## C1R – Complement component 1, r subcomponent, Bos taurus [A0A3Q1MGP1]

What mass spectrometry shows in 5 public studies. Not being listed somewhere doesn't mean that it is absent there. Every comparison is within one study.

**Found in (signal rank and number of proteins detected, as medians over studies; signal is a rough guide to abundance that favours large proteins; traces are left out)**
blood plasma — #120 of 220 (2 studies, 110 to 130)
vitreous humor — #680 of 1200 (1 study)

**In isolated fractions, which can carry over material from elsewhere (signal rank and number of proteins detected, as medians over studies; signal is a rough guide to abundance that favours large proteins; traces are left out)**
uterine fluid, extracellular vesicles — #590 of 2100 (1 study)

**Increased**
TNFα/IL-6/sIL-6R cytokines vs untreated, in culture medium of knee articular cartilage explants from 1-2-week-old calves: 73× (n=3)
injury plus cytokines vs untreated, in culture medium of knee articular cartilage explants from 1-2-week-old calves: 120× (n=3)